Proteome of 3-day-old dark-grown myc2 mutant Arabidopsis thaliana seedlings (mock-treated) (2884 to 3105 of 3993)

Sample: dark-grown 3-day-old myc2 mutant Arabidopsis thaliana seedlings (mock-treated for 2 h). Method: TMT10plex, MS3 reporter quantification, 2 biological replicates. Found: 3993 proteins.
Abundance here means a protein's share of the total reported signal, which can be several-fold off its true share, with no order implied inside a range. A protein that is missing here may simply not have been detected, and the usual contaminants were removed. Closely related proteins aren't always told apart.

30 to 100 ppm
2ODDC23.1 (Homoarginine-6-hydroxylase 2-ODD-C23.1); 5FCL (5-formyltetrahydrofolate cyclo-ligase, mitochondrial); AAA1 (Katanin p60 ATPase-containing subunit A1); AAE13 (Malonate--CoA ligase); ABCI7 (Protein ABCI7, chloroplastic); ACA2/ACA7 (Calcium-transporting ATPase 2, plasma membrane-type); ACLB-2 (ATP-citrate synthase beta chain protein 2); ADF2 (Actin-depolymerizing factor 2); AERO2 (Endoplasmic reticulum oxidoreductin-2); AFB3 (Protein AUXIN SIGNALING F-BOX 3); AKHSDH2 (Bifunctional aspartokinase/homoserine dehydrogenase 2, chloroplastic); AL2 (PHD finger protein ALFIN-LIKE 2); ARS1 (Protein ABA AND ROS SENSITIVE 1).
AT1G02816 (Protein of unknown function, DUF538); At1g04780 (Ankyrin repeat family protein); AT1G05250.1 (Peroxidase superfamily protein); At1g06640/At1g06650 (1-aminocyclopropane-1-carboxylate oxidase homolog 2); At1g07790/At2g37470 (Histone H2B.1); At1g10890 (Uncharacterized protein At1g10890); At1g16520 (unknown protein); At1g16730 (unknown protein 6); AT1G18700 (DNAJ heat shock N-terminal domain-containing protein); AT1G20220.1 (Alba DNA/RNA-binding protein); At1g20760 (Calcium-binding EF hand family protein); At1g26690 (Transmembrane emp24 domain-containing protein p24delta9); At1g27752 (Ubiquitin system component Cue protein).
AT1G34220.2 (Regulator of Vps4 activity in the MVB pathway protein); At1g43860 (sequence-specific DNA binding transcription factors); At1g45150 (unknown protein); At1g48990 (Oleosin family protein); At1g52600 (Peptidase S24/S26A/S26B/S26C family protein); At1g61900 (Uncharacterized GPI-anchored protein At1g61900); At1g64710 (Alcohol dehydrogenase-like 4); AT1G69510 (cAMP-regulated phosphoprotein 19-related protein); At1g80480 (plastid transcriptionally active 17); At2g02050 (NADH dehydrogenase [ubiquinone] 1 beta subcomplex subunit 7); At2g25800 (Protein of unknown function (DUF810)); AT2G37020 (Translin family protein); At2g38580 (Mitochondrial ATP synthase D chain-related protein).
AT2G43945 (unknown protein); At3g02220 (unknown protein); At3g04820 (Pseudouridine synthase family protein); AT3G05090.2 (Transducin/WD40 repeat-like superfamily protein); At3g06530 (Uncharacterized protein At3g06530); AT3G07140 (GPI transamidase component Gpi16 subunit family protein); AT3G12080 (GTP-binding family protein); At3g13160 (Small ribosomal subunit protein mS79 (rPPR3b)); AT3G13224 (RNA-binding (RRM/RBD/RNP motifs) family protein); At3g13226 (regulatory protein RecX family protein); AT3G15180 (ARM repeat superfamily protein); At3g19740 (P-loop containing nucleoside triphosphate hydrolases superfamily protein); At3g21140 (Pyridoxamine 5-phosphate oxidase family protein).
AT3G23540 (alpha/beta-Hydrolases superfamily protein); At3g24315 (Sec20 family protein); AT3G27230 (S-adenosyl-L-methionine-dependent methyltransferases superfamily protein); AT3G27325 (hydrolases, acting on ester bonds); AT3G29185 (Domain of unknown function (DUF3598)); At3g30230 (myosin heavy chain-related); AT3G44100.1 (MD-2-related lipid recognition domain-containing protein); At3g49140 (Uncharacterized protein At3g49140); At3g51730 (saposin B domain-containing protein); AT3G57220.1 (Glycosyl transferase family 4 protein); AT3G61490 (Pectin lyase-like superfamily protein); At4g02860 (Phenazine biosynthesis PhzC/PhzF protein); AT4G09520 (Cofactor-independent phosphoglycerate mutase).
At4g13720 (Inosine triphosphate pyrophosphatase); At4g15790 (unknown protein); AT4G18070 (unknown protein); AT4G18810 (NAD(P)-binding Rossmann-fold superfamily protein); At4g18930 (Cyclic phosphodiesterase); At4g23560/At4g09740 (Endoglucanase 20); AT4G25680 (PPPDE putative thiol peptidase family protein); At4g27120 (DDRGK domain-containing protein 1); At4g29120 (Probable 3-hydroxyisobutyrate dehydrogenase-like 1, mitochondrial); At4g33540 (metallo-beta-lactamase family protein); AT5G08540.1 (unknown protein); At5g09620 (Octicosapeptide/Phox/Bem1p family protein); AT5G09770 (Ribosomal protein L17 family protein).
AT5G10630 (Translation elongation factor EF1A/initiation factor IF2gamma family protein); At5g10950 (Tudor/PWWP/MBT superfamily protein); At5g13260 (unknown protein); At5g14430 (Probable methyltransferase PMT9); At5g14680 (Adenine nucleotide alpha hydrolases-like superfamily protein); AT5G17070.1; AT5G18420 (unknown protein); AT5G22140 (FAD/NAD(P)-binding oxidoreductase family protein); AT5G22480 (ZPR1 zinc-finger domain protein); AT5G44500 (Small nuclear ribonucleoprotein family protein); AT5G46900 (Bifunctional inhibitor/lipid-transfer protein/seed storage 2S albumin superfamily protein); At5g48020 (2-oxoglutarate (2OG) and Fe(II)-dependent oxygenase superfamily protein); At5g49580 (Chaperone DnaJ-domain superfamily protein).
At5g49930 (zinc knuckle (CCHC-type) family protein); AT5G51410.3 (LUC7 N_terminus domain-containing protein); At5g51880 (2-oxoglutarate (2OG) and Fe(II)-dependent oxygenase superfamily protein); At5g55860 (WEB family protein At5g55860); At5g56260 (Putative 4-hydroxy-4-methyl-2-oxoglutarate aldolase 3); At5g57460 (unknown protein); At5g63440 (UPF0235 protein At5g63440); AT5G64420.1 (DNA polymerase V family); BCA2 (Beta carbonic anhydrase 2, chloroplastic); BCE2 (Lipoamide acyltransferase component of branched-chain alpha-keto acid dehydrogenase complex, mitochondrial); BET12 (Bet1-like SNARE 1-2); BGLU26 (Beta-glucosidase 26, peroxisomal); BXL3 (Beta-D-xylosidase 3).
CAMTA2 (Calmodulin-binding transcription activator 2); CB5LP (Cytochrome B5-like protein); CKB4 (Putative casein kinase II subunit beta-4); CML35 (Probable calcium-binding protein CML35); COX5B-1 (Cytochrome c oxidase subunit 5b-1, mitochondrial); CPK11 (Calcium-dependent protein kinase 11); CRK29 (Cysteine-rich receptor-like protein kinase 29); CRWN4/BCAT5 (Protein CROWDED NUCLEI 4); CSLC4 (Xyloglucan glycosyltransferase 4); CSLD2 (Cellulose synthase-like protein D2); CTPA2 (Carboxyl-terminal-processing peptidase 2, chloroplastic); CXE5 (Probable carboxylesterase 5); CYP22 (Peptidyl-prolyl cis-trans isomerase CYP22).
CYP37 (Peptidyl-prolyl cis-trans isomerase CYP37, chloroplastic); CYP40 (Peptidyl-prolyl cis-trans isomerase CYP40); CYP71A16 (Cytochrome P450 71A16); DAPB2 (4-hydroxy-tetrahydrodipicolinate reductase 2, chloroplastic); DBP (Remorin); DCR (BAHD acyltransferase DCR); DSP4 (Phosphoglucan phosphatase DSP4, chloroplastic); DXR (1-deoxy-D-xylulose 5-phosphate reductoisomerase, chloroplastic); ECI3 (Enoyl-CoA delta isomerase 3); ELP1 (Elongator complex protein 1); EMB2247 (Valine--tRNA ligase, chloroplastic/mitochondrial 2); ETFB (Electron transfer flavoprotein subunit beta, mitochondrial); EXL4 (Protein EXORDIUM-like 4).
FAP1 (Fatty-acid-binding protein 1); FIM5/FIM4 (Fimbrin-5); FKFBP (6-phosphofructo-2-kinase/fructose-2,6-bisphosphatase); FLN1 (Fructokinase-like 1, chloroplastic); FTIP3/FTIP4/MCTP5/… (FT-interacting protein 3); GASA7 (Gibberellin-regulated protein 7); GET3B (ATPase GET3B); GFAT1 (Glutamine--fructose-6-phosphate aminotransferase [isomerizing] 1); GLY3 (Persulfide dioxygenase ETHE1 homolog, mitochondrial); GSTU24 (Glutathione S-transferase U24); GULLO5/GULLO4/GULLO6 (L-gulonolactone oxidase 5); GYRBC/GYRBM (DNA gyrase subunit B, chloroplastic); HS1 (Stress-response A/B barrel domain-containing protein HS1).
HSP70-5 (Heat shock 70 kDa protein 5); ILL4 (IAA-amino acid hydrolase ILR1-like 4); JAR1 (Jasmonoyl--L-amino acid synthetase JAR1); KAT5 (3-ketoacyl-CoA thiolase 5, peroxisomal); KDSA1 (2-dehydro-3-deoxyphosphooctonate aldolase 1); KEA2 (K(+) efflux antiporter 2, chloroplastic); KING1 (SNF1-related protein kinase regulatory subunit gamma-1); KTI4 (Kunitz trypsin inhibitor 4); LEC/At3g16530/LLP/… (Lectin-like protein LEC); LHT1 (Lysine histidine transporter 1); LIG1 (DNA ligase 1); LIP1 (Lipoyl synthase, mitochondrial); LON1 (Lon protease homolog 1, mitochondrial).
MAGO (Protein mago nashi homolog); MCTP7 (Multiple C2 domain and transmembrane region protein 7); MES10 (Methylesterase 10); MPC4 (Mitochondrial pyruvate carrier 4); MTK (Methylthioribose kinase); NET2C/NET2D/NET1A/… (Protein NETWORKED 2C); NIT2 (Nitrilase 2); NUDT14 (Nudix hydrolase 14, chloroplastic); OEP163 (Outer envelope pore protein 16-3, chloroplastic/mitochondrial); PAB (Protein IN CHLOROPLAST ATPASE BIOGENESIS, chloroplastic); PAE12 (Pectin acetylesterase 12); PAS1 (Peptidyl-prolyl cis-trans isomerase PASTICCINO1); PATL6 (Patellin-6).
PDC3 (Pyruvate decarboxylase 3); PER21 (Peroxidase 21); PER27 (Peroxidase 27); PER8 (Peroxidase 8); PEX6 (Peroxisomal ATPase PEX6); PHF1 (SEC12-like protein 1); PLC2 (Phosphoinositide phospholipase C 2); PLDGAMMA1 (Phospholipase D gamma 1); PMAT1 (Phenolic glucoside malonyltransferase 1); PRA1F1 (PRA1 family protein F1); PRMT11 (Protein arginine N-methyltransferase 1.1); PTEN2B (Phosphatidylinositol 3,4,5-trisphosphate 3-phosphatase and protein-tyrosine-phosphatase PTEN2B); QCR7-1 (Cytochrome b-c1 complex subunit 7-1, mitochondrial).
RABA5D (Ras-related protein RABA5d); RABG2 (Ras-related protein RABG2); RANBPM (Ran-binding protein M homolog); RER1/RE (Protein RETICULATA-RELATED 1, chloroplastic); RPA3B (Replication protein A 14 kDa subunit B); RPL21A (Large ribosomal subunit protein eL21z/eL21y); RPL35C (Large ribosomal subunit protein uL29x); RRP45B (Exosome complex component RRP45B); RS40 (Serine/arginine-rich splicing factor RS40); SAMC1 (S-adenosylmethionine carrier 1, chloroplastic/mitochondrial); SCPL9/SCPL10 (Serine carboxypeptidase-like 9); SEC24C (Protein transport protein SEC24 C); SG1 (protein SLOW GREEN 1, chloroplastic).
SIK1 (Serine/threonine-protein kinase 1); SKU5 (Monocopper oxidase-like protein SKU5); SPS2 (Probable sucrose-phosphate synthase 2); SR34 (Serine/arginine-rich-splicing factor SR34); SRC2 (Protein SRC2 homolog); SRG1 (Protein SRG1); SRK2I/SRK2E/SRK2D/… (Serine/threonine-protein kinase SRK2I); SRM1 (Transcription factor SRM1); SSL12 (Protein STRICTOSIDINE SYNTHASE-LIKE 12); STR16 (Thiosulfate sulfurtransferase 16, chloroplastic); SYP122 (Syntaxin-122); TCP8/TCP20/TCP14 (Transcription factor TCP8); TIM23-2 (Mitochondrial import inner membrane translocase subunit TIM23-2).
TIM9 (Mitochondrial import inner membrane translocase subunit TIM9); TOM2AH2 (Tetraspanin-18); TOM5 (Mitochondrial import receptor subunit TOM5 homolog); TON1B (Protein TONNEAU 1b); TRX4 (Thioredoxin H4); UBC23 (Probable ubiquitin-conjugating enzyme E2 23); UGD1 (UDP-glucose 6-dehydrogenase 1); UGT75D1 (UDP-glycosyltransferase 75D1); VAMP714 (Vesicle-associated membrane protein 714); VCR (Varicose-related protein); VSR6 (Vacuolar-sorting receptor 6); XCP1 (Cysteine protease XCP1); XDH1/XDH2 (Xanthine dehydrogenase 1).
ZHD1 (Zinc-finger homeodomain protein 1).